## Thy1 – Thy-1 membrane glycoprotein in Mus musculus [P01831] (entries 1 to 158 of 316)

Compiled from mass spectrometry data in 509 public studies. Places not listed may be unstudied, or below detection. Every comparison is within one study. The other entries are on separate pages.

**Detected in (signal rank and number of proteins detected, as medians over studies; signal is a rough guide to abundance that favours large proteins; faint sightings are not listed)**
• γδT17 cells  no. 31 of 6100 (1 study)
• dentate gyrus  no. 30 of 3800 (2 studies, 27 to 32)
• hippocampal neurons  no. 42 of 7300 (2 studies, 8 to 77)
• thymus  no. 54 of 7800 (3 studies, 32 to 220)
• lymph node fibroblastic reticular cells  no. 43 of 2800 (1 study)
• hypothalamus  no. 62 of 3900 (9 studies, middle half 39 to 110)
• motor cortex  no. 49 of 2100 (1 study)
• brainstem  no. 83 of 5000 (2 studies, 82 to 84)
• cytotoxic T cells  no. 96 of 6600 (5 studies, 85 to 140)
• Th2 cells  no. 120 of 7100 (1 study)
• hippocampal CA pyramidal cell layer  no. 90 of 3800 (1 study)
• activated T cells  no. 73 of 2300 (1 study)
• spleen T cells  no. 89 of 3300 (1 study)
• hippocampus  no. 100 of 4000 (48 studies, middle half 52 to 190)
• cerebral cortex  no. 110 of 4500 (15 studies, middle half 58 to 480)
• corpus callosum  no. 120 of 5100 (2 studies, 88 to 150)
• CD8+ T cells  no. 140 of 6500 (15 studies, middle half 110 to 250)
• caudate putamen  no. 66 of 1500 (1 study)
• striatum  no. 120 of 4600 (10 studies, middle half 59 to 250)
• back skin dermis  no. 80 of 1900 (1 study)
• medial prefrontal cortex  no. 94 of 2400 (1 study)
• T cells  no. 140 of 5100 (4 studies, 120 to 490)
• dentate gyrus granule cell layer  no. 120 of 3700 (1 study)
• tenocytes  no. 170 of 6200 (1 study)
• medial forebrain bundle  no. 85 of 1500 (1 study)
• circle of Willis  no. 140 of 4000 (1 study)
• frontal cortex  no. 120 of 2800 (2 studies, 44 to 190)
• spinal cord  no. 140 of 3300 (6 studies, 99 to 250)
• mixed forebrain culture  no. 140 of 3300 (1 study)
• cerebrospinal fluid  no. 76 of 900 (8 studies, middle half 56 to 120)
• cerebellum  no. 160 of 3400 (11 studies, middle half 130 to 280)
• nucleus accumbens  no. 110 of 1700 (4 studies, 57 to 250)
• brain  no. 180 of 4400 (45 studies, middle half 96 to 800)
• CD4+ T cells  no. 240 of 6100 (9 studies, middle half 87 to 410)
• superior mesenteric artery  no. 160 of 2400 (1 study)
• ventral tegmental area  no. 190 of 3200 (1 study)
• Purkinje cells  no. 180 of 2600 (1 study)
• naive CD8+ T cells  no. 240 of 4700 (2 studies, 120 to 370)
• splenic CD4+ T cells  no. 150 of 1700 (1 study)
• calvarial osteoblasts  no. 250 of 4800 (1 study)
• astrocytes  no. 310 of 6800 (2 studies, 220 to 390)
• natural killer cells  no. 260 of 4600 (1 study)
• T-cell blasts  no. 250 of 4100 (1 study)
• ventral mesencephalon  no. 160 of 1500 (1 study)
• cortex  no. 200 of 2500 (5 studies, 77 to 330)
• dorsal root ganglion  no. 380 of 7900 (3 studies, 300 to 2000)
• olfactory bulb  no. 250 of 3200 (2 studies, 85 to 420)
• hippocampal slice culture  no. 190 of 1800 (1 study)
• forebrain excitatory neurons  no. 320 of 4700 (1 study)
• hippocampal graft (Homo sapiens with Mus musculus)  no. 420 of 7600 (1 study)
• activated splenocytes  no. 340 of 5000 (1 study)
• pancreatic ductal adenocarcinoma xenograft (Homo sapiens with Mus musculus)  no. 300 of 2800 (1 study)
• ear dermis  no. 260 of 2000 (1 study)
• cerebral microvessels  no. 280 of 2300 (1 study)
• prefrontal cortex  no. 490 of 5600 (4 studies, 230 to 880)
• retina  no. 400 of 3800 (14 studies, middle half 350 to 780)
• sciatic nerve  no. 510 of 5500 (6 studies, 190 to 1100)
• brain interstitial fluid  no. 160 of 510 (1 study)
• embryonic fibroblasts  no. 570 of 6400 (16 studies, middle half 190 to 2000)
• cecal submucosal edema  no. 340 of 2100 (1 study)
• cortico-hippocampal neurons  no. 500 of 3800 (1 study)
• subcutaneous white adipose tissue  no. 650 of 6100 (3 studies, 440 to 1400)
• induced regulatory T cells  no. 530 of 3800 (1 study)
• pericytes  no. 610 of 5000 (1 study)
• paw skin  no. 730 of 6900 (2 studies, 680 to 780)
• large intestine  no. 820 of 7300 (1 study)
• cortical thymic epithelial cells  no. 530 of 2900 (1 study)
• cultured hippocampal neurons  no. 650 of 4400 (1 study)
• thalamus  no. 760 of 5200 (2 studies, 81 to 1400)
• midbrain  no. 760 of 5100 (1 study)
• tendon  no. 590 of 3000 (2 studies, 580 to 600)
• skin  no. 570 of 2600 (4 studies, 410 to 800)
• jejunum  no. 980 of 7600 (2 studies, 460 to 1500)
• back skin  no. 690 of 3600 (1 study)
• inhibitory forebrain neurons  no. 730 of 3800 (1 study)
• 3T3-L1 adipocytes  no. 650 of 3000 (1 study)
• hepatocellular carcinoma tumor  no. 390 of 1100 (1 study)
• forearm bone  no. 970 of 6400 (1 study)
• cortical neurons  no. 910 of 5400 (6 studies, 120 to 3100)
• primary neurons  no. 900 of 5000 (2 studies, 260 to 1500)
• thoracic aorta  no. 1100 of 7900 (1 study)
• stomach  no. 1200 of 7700 (3 studies, 960 to 2400)
• forepaw  no. 790 of 3500 (1 study)
• soleus muscle  no. 950 of 4800 (5 studies, 410 to 2600)
• skin fibroblasts  no. 1000 of 5400 (1 study)
• epididymal white adipose tissue  no. 1100 of 6200 (3 studies, 140 to 1500)
• intestine  no. 1300 of 7800 (2 studies, 900 to 1600)
• monocytic MDSCs  no. 630 of 1900 (1 study)
• gonadal white adipocytes  no. 1300 of 7600 (1 study)
• spinal cord macrophages  no. 1400 of 8400 (1 study)
• adipose tissue  no. 1200 of 6500 (1 study)
• NIH-3T3 cells  no. 1100 of 5300 (4 studies, 880 to 1900)
• naive CD4+ T cells  no. 930 of 3500 (4 studies, 220 to 1200)
• aorta  no. 1000 of 4000 (4 studies, 400 to 1500)
• cardiomyocytes  no. 1200 of 5500 (1 study)
• TtT/GF cells  no. 730 of 2000 (1 study)
• cortical cultures  no. 1100 of 4200 (1 study)
• neural retina  no. 1300 of 6200 (2 studies, 480 to 2200)
• peripheral nerve  no. 920 of 2900 (1 study)
• subcutaneous adipose tissue  no. 1400 of 6200 (2 studies, 870 to 1900)
• liver-recruited macrophages  no. 1200 of 4600 (1 study)
• cortical cultures (Mus musculus with Human alphaherpesvirus 1)  no. 1200 of 4100 (1 study)
• splenic red pulp macrophages  no. 1500 of 6400 (1 study)
• neuroblastoma tumor  no. 1700 of 8200 (2 studies, 1200 to 2200)
• prostate  no. 1100 of 3100 (2 studies, 900 to 1200)
• Hoxb8 progenitor cells  no. 1400 of 4800 (1 study)
• spleen  no. 1600 of 6300 (12 studies, middle half 530 to 2900)
• brain endothelial cells  no. 1400 of 4900 (4 studies, 670 to 2000)
• bone marrow  no. 1600 of 5800 (2 studies, 610 to 2600)
• cortical astrocytes  no. 1300 of 3900 (2 studies, 170 to 2500)
• colon (Mus musculus with Citrobacter rodentium)  no. 1500 of 4700 (1 study)
• colon  no. 1300 of 3400 (11 studies, middle half 1100 to 1700)
• lineage-negative bone marrow cells  no. 1400 of 4000 (1 study)
• ovary  no. 1800 of 6900 (2 studies, 1800 to 1900)
• fibroblasts  no. 2000 of 7900 (1 study)
• cardiac endothelial cells  no. 1100 of 2100 (1 study)
• lung tumor  no. 1800 of 5500 (1 study)
• microglia  no. 1900 of 6300 (7 studies, 890 to 2500)
• quadriceps muscle  no. 1600 of 4200 (2 studies, 810 to 2300)
• lymph node T cells  no. 2000 of 7000 (1 study)
• aortic root  no. 1200 of 2400 (1 study)
• peritoneal exudate cells  no. 1800 of 4700 (1 study)
• pancreatic islets  no. 2000 of 5700 (4 studies, 1200 to 3700)
• sublingual gland  no. 1600 of 3900 (1 study)
• distal colon  no. 2000 of 6000 (1 study)
• cecum  no. 1700 of 4200 (1 study)
• blood myeloid cells  no. 2100 of 6000 (1 study)
• left atrium  no. 1900 of 5300 (2 studies, 1000 to 2900)
• proximal colon  no. 2100 of 5900 (1 study)
• heart  no. 1800 of 4600 (19 studies, middle half 1600 to 2300)
• left ventricle  no. 1900 of 4900 (3 studies, 1900 to 2900)
• visceral adipose tissue  no. 2200 of 6400 (2 studies, 2100 to 2300)
• blood basophils  no. 1700 of 3700 (1 study)
• gonadal adipose tissue  no. 2200 of 6400 (1 study)
• pancreas  no. 2400 of 7400 (2 studies, 2400 to 2500)
• ileum  no. 2200 of 6100 (1 study)
• skeletal muscle  no. 1900 of 4200 (6 studies, 1300 to 2300)
• small intestine  no. 2200 of 6000 (2 studies, 1400 to 3100)
• lung  no. 2200 of 5700 (12 studies, middle half 1700 to 2800)
• gastrocnemius muscle  no. 1900 of 4100 (3 studies, 760 to 3000)
• brown adipose tissue  no. 2300 of 6000 (5 studies, 1700 to 2900)
• Th17 cells  no. 2100 of 4600 (2 studies, 590 to 3500)
• kidney  no. 2700 of 7900 (5 studies, 2000 to 4200)
• tibialis anterior muscle  no. 1700 of 3000 (1 study)
• CGR8 cells  no. 2400 of 6000 (1 study)
• forebrain  no. 2200 of 4700 (2 studies, 91 to 4200)
• primary myoblasts  no. 2000 of 4100 (1 study)
• activated CD4+ T cells  no. 2200 of 4600 (2 studies, 2100 to 2300)
• submandibular gland  no. 2000 of 3900 (1 study)
• right ventricle  no. 2400 of 5000 (2 studies, 1700 to 3000)
• intestinal crypts  no. 2200 of 3800 (2 studies, 2100 to 2300)
• glomerulus  no. 3100 of 6300 (1 study)
• embryonic cerebral cortex  no. 3100 of 6200 (2 studies, 2700 to 3500)
• cultured microglia  no. 3700 of 7000 (1 study)
• small intestine epithelium  no. 3100 of 4900 (1 study)
• bone marrow inflammatory monocytes  no. 3700 of 6700 (1 study)
• spinal cord neural stem cells  no. 3400 of 5400 (1 study)
• liver  no. 3700 of 6400 (16 studies, middle half 2400 to 4100)